RHTO_03220 – Mitochondrial ribosomal small-subunit protein Mrp51 in Rhodotorula toruloides

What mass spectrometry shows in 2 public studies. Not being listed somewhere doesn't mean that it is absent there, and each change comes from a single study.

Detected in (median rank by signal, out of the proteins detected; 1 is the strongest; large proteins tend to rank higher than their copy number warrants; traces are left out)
  cultured cells: #780 of 3000 (2 studies, 750 to 810)

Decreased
  xylose vs glucose as sole carbon source [Rhodotorula toruloides CBS 14 cells grown in batch bioreactor cultures under nitrogen limitation]: 1.6× (n=3)
  120 h stationary phase vs 48 h exponential phase [Rhodotorula toruloides cells grown on xylose in batch bioreactors]: 2× (n=3)
  168 h late stationary phase vs 48 h exponential phase [Rhodotorula toruloides cells grown on xylose in batch bioreactors]: 2.5× (n=3)